## hepS (Heptaprenyl diphosphate synthase component 1), Bacillus subtilis

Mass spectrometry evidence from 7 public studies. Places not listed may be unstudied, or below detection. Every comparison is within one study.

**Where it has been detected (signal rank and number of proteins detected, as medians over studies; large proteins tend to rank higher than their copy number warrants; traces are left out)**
• cultured cells  #930 of 1700 (6 studies, 710 to 1300)
• pellicle biofilm  #1100 of 2500 (1 study)

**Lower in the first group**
• 20 h vs 8 h of biofilm growth [pellicle biofilm of Bacillus subtilis NCIB 3610]: 1.7x (n=3)
• 32 h vs 8 h of biofilm growth [pellicle biofilm of Bacillus subtilis NCIB 3610]: 2x (n=3)